**LOC683961, Similar to ribosomal protein S13, Rattus norvegicus [M0RCY2]**

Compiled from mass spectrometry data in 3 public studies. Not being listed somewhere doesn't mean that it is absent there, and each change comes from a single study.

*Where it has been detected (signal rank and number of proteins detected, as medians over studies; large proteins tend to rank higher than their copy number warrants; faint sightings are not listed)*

- R28 cells [no. 170 of 4200 (1 study)]
- Sertoli cells [no. 1500 of 4400 (1 study)]
- spermatids [no. 1500 of 4200 (1 study)]
- spermatocytes [no. 1700 of 4300 (1 study)]

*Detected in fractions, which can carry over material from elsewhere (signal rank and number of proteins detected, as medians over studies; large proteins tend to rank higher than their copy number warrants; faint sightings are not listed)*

- L6 myoblasts, membranes [no. 1700 of 6200 (1 study)]